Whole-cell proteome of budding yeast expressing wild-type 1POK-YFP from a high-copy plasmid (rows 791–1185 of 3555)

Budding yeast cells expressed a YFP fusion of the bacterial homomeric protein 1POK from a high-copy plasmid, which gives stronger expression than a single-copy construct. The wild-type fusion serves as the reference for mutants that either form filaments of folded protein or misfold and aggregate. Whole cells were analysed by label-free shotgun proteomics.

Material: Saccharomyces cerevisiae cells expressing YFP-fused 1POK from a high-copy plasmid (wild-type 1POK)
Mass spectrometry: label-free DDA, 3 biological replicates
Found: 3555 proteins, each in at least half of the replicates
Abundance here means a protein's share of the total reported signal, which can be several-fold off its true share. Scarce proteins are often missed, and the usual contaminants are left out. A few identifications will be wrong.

ECM33: 0.022%
AIP1: 0.022%
PDR5: 0.022%
CPS1: 0.022%
ATP7: 0.022%
CPR5: 0.022%
APE4: 0.022%
PPT1: 0.022%
GGA2: 0.022%
RPO31: 0.022%
UBC1: 0.022%
SKI3: 0.021%
OM45: 0.021%
HEM12: 0.021%
BRO1: 0.021%
PGM1: 0.021%
SPN1: 0.021%
ROK1: 0.021%
NET1: 0.021%
TOM71: 0.021%
STH1: 0.021%
SRP40: 0.021%
DCS1: 0.021%
NOP4: 0.021%
PTC2: 0.021%
NAB3: 0.021%
LHS1: 0.021%
SKI2: 0.021%
PRE7: 0.021%
MNN2: 0.021%
RKR1: 0.021%
RKI1: 0.021%
CIR1: 0.021%
DRS1: 0.021%
YBR056W: 0.021%
FRA1: 0.021%
SRP101: 0.021%
YME1: 0.021%
PHO81: 0.021%
GCD1: 0.021%
ACO2: 0.021%
GIM4: 0.021%
POL5: 0.021%
RBG2: 0.021%
PRB1: 0.021%
RPA49: 0.02%
BMH2: 0.02%
BRE5: 0.02%
RPN6: 0.02%
MET22: 0.02%
RIX1: 0.02%
MCM3: 0.02%
NOC2: 0.02%
RAS2: 0.02%
RLP7: 0.02%
MRI1: 0.02%
RPL13B: 0.02%
ARL1: 0.02%
HPT1: 0.02%
NOT5: 0.02%
DBP10: 0.02%
APL2: 0.02%
RRB1: 0.02%
TSR1: 0.02%
TIF6: 0.02%
FMP52: 0.02%
PAN6: 0.02%
CUE5: 0.02%
EMC1: 0.02%
FOL1: 0.02%
GDA1: 0.02%
ERG11: 0.02%
RPS10A: 0.02%
CHD1: 0.02%
MEX67: 0.02%
YOL057W: 0.02%
PTC7: 0.02%
TAF5: 0.02%
YPT6: 0.02%
HEM1: 0.02%
LYS4: 0.019%
PUP1: 0.019%
YTM1: 0.019%
PCM1: 0.019%
SRP14: 0.019%
NMT1: 0.019%
MET7: 0.019%
LEU9: 0.019%
BNA1: 0.019%
ECM16: 0.019%
NOP12: 0.019%
YLR257W: 0.019%
YJL055W: 0.019%
HEM13: 0.019%
URA8: 0.019%
RPE1: 0.019%
MCY1: 0.019%
BLM10: 0.019%
MCM6: 0.019%
CYM1: 0.019%
NFU1: 0.019%
PBI2: 0.019%
NBR9: 0.019%
CNS1: 0.019%
HYP2: 0.019%
PEX19: 0.019%
IMD2: 0.019%
LYS1: 0.019%
END3: 0.019%
CTR9: 0.019%
NOP13: 0.019%
YOR131C: 0.018%
SVF1: 0.018%
MCA1: 0.018%
RPS9B: 0.018%
RPS26A: 0.018%
TAF14: 0.018%
HSP31: 0.018%
TRM82: 0.018%
APN1: 0.018%
RCK2: 0.018%
HRP1: 0.018%
APL6: 0.018%
AKL1: 0.018%
SDH1: 0.018%
HIS5: 0.018%
UTP9: 0.018%
ENP2: 0.018%
NUP145: 0.018%
CWH41: 0.018%
QNS1: 0.018%
ODC2: 0.018%
EMG1: 0.018%
MDY2: 0.018%
SAM4: 0.018%
PHO86: 0.018%
APD1: 0.018%
COX2: 0.018%
TMA7: 0.018%
TWF1: 0.018%
RAP1: 0.018%
BMS1: 0.018%
YMR178W: 0.018%
MKT1: 0.018%
SCW4: 0.018%
DUG2: 0.018%
PPX1: 0.018%
GUT2: 0.017%
RFC2: 0.017%
KGD2: 0.017%
NOT3: 0.017%
SSP120: 0.017%
RPL21B: 0.017%
RPC19: 0.017%
SWI3: 0.017%
BRX1: 0.017%
EUG1: 0.017%
PRE3: 0.017%
NPL6: 0.017%
MIC60: 0.017%
ETT1: 0.017%
HMT1: 0.017%
RDI1: 0.017%
GSH2: 0.017%
MRS6: 0.017%
LSM12: 0.017%
DST1: 0.017%
RHO1: 0.017%
CAP2: 0.017%
UTP4: 0.017%
NUP82: 0.017%
YMR090W: 0.017%
NSA1: 0.017%
MAS1: 0.017%
IFA38: 0.017%
RTS1: 0.017%
RPL4B: 0.017%
YKE2: 0.017%
SMI1: 0.017%
RSC4: 0.017%
YPR148C: 0.017%
RFS1: 0.017%
HTZ1: 0.017%
TMA64: 0.017%
DBP8: 0.017%
SDA1: 0.017%
PDR16: 0.017%
DRE2: 0.017%
UTP15: 0.017%
PAP1: 0.017%
KRI1: 0.017%
CDC11: 0.017%
DUS3: 0.017%
PUS1: 0.017%
GRE2: 0.017%
SFH5: 0.017%
MAK5: 0.017%
ALT1: 0.017%
PUS4: 0.017%
TRP4: 0.016%
HHO1: 0.016%
CNA1: 0.016%
GEA1: 0.016%
ESS1: 0.016%
HEM2: 0.016%
SUI1: 0.016%
ARF2: 0.016%
POM152: 0.016%
AIM45: 0.016%
UTR4: 0.016%
SRP72: 0.016%
GIS2: 0.016%
MSC1: 0.016%
MRN1: 0.016%
MCM7: 0.016%
PRS1: 0.016%
CET1: 0.016%
VPS21: 0.016%
ARP4: 0.016%
DOP1: 0.016%
YCR051W: 0.016%
SRM1: 0.016%
CMK2: 0.016%
TRA1: 0.016%
PHO8: 0.016%
IMH1: 0.016%
VID27: 0.016%
MRD1: 0.016%
81_2vyc-wt: 0.016%
PAT1: 0.016%
CBC2: 0.016%
RTC3: 0.016%
CAJ1: 0.016%
UBP3: 0.016%
ERG5: 0.016%
AIM17: 0.016%
GSP1: 0.016%
RPD3: 0.016%
RPN10: 0.016%
IMD4: 0.016%
RFC3: 0.016%
NUP57: 0.016%
PHO13: 0.016%
CHO2: 0.016%
MSH6: 0.016%
YPK1: 0.016%
MET13: 0.016%
SDO1: 0.016%
SAS10: 0.015%
RPL39: 0.015%
PFD1: 0.015%
HBS1: 0.015%
UTP8: 0.015%
QCR7: 0.015%
NOP6: 0.015%
URB2: 0.015%
IMP4: 0.015%
TMA17: 0.015%
THO2: 0.015%
YNL108C: 0.015%
YJL068C: 0.015%
STE24: 0.015%
RET1: 0.015%
RCN2: 0.015%
KAP122: 0.015%
GAD1: 0.015%
EDC3: 0.015%
SSO2: 0.015%
SOF1: 0.015%
NTF2: 0.015%
ACH1: 0.015%
RIO2: 0.015%
MDJ1: 0.015%
RBL2: 0.015%
ASF1: 0.015%
PTC3: 0.015%
NUP157: 0.015%
CPR7: 0.015%
ATG27: 0.015%
MET5: 0.015%
RPA43: 0.015%
ISN1: 0.015%
UFD1: 0.015%
UBC13: 0.015%
MNN5: 0.015%
MCM2: 0.015%
EMC5: 0.015%
ARO10: 0.015%
IPI3: 0.015%
YPP1: 0.015%
YTA7: 0.015%
CAF20: 0.015%
PDS5: 0.015%
CLC1: 0.015%
SEC72: 0.015%
UBA2: 0.015%
GPA1: 0.015%
BAT2: 0.015%
YGL242C: 0.014%
CDC73: 0.014%
RPB11: 0.014%
MYO1: 0.014%
VPS74: 0.014%
TIF4632: 0.014%
SQT1: 0.014%
ARD1: 0.014%
ESF1: 0.014%
LCP5: 0.014%
ELP2: 0.014%
UTP13: 0.014%
ALD3: 0.014%
SWH1: 0.014%
LSM4: 0.014%
NUP188: 0.014%
RPC82: 0.014%
PNO1: 0.014%
MAK21: 0.014%
AYR1: 0.014%
BCH1: 0.014%
ERO1: 0.014%
SER33: 0.014%
SCJ1: 0.014%
PSP2: 0.014%
PYK2: 0.014%
RPS30A: 0.014%
EFM1: 0.014%
TOM20: 0.014%
RCL1: 0.014%
MRH1: 0.014%
NOP14: 0.014%
GOS1: 0.014%
BNI5: 0.014%
POL1: 0.014%
TSR4: 0.014%
SFB2: 0.014%
POL2: 0.014%
DSK2: 0.014%
NPL4: 0.014%
SPE2: 0.014%
SEC66: 0.014%
MGM1: 0.014%
GPX2: 0.014%
NUP84: 0.014%
LOC1: 0.014%
BNA6: 0.014%
BRR2: 0.014%
FUN30: 0.014%
RPB3: 0.014%
GSH1: 0.014%
CPA1: 0.014%
SER3: 0.014%
TOM22: 0.014%
PCC1: 0.014%
PMT1: 0.014%
SEC15: 0.014%
SIN3: 0.014%
PRE4: 0.014%
MON2: 0.014%
HCA4: 0.014%
FPR2: 0.014%
RQC2: 0.014%
CMD1: 0.014%
TCD2: 0.014%
DSL1: 0.013%
BNA3: 0.013%
FOL2: 0.013%
GIM5: 0.013%
RFC1: 0.013%
RTG2: 0.013%
YTA12: 0.013%
CYR1: 0.013%
CMP2: 0.013%
RGD1: 0.013%
MRPL3: 0.013%
RPA34: 0.013%
FCY1: 0.013%
CEG1: 0.013%
PNC1: 0.013%
UBP15: 0.013%
KRE6: 0.013%
MET18: 0.013%
RPL31A: 0.013%
UFD4: 0.013%
GIN4: 0.013%
CDC42: 0.013%
NUP85: 0.013%
ECM32: 0.013%
MDH2: 0.013%
RRP46: 0.013%
NIC96: 0.013%
NQM1: 0.013%
UTP14: 0.013%
GAR1: 0.013%
PUB1: 0.013%
SVL3: 0.013%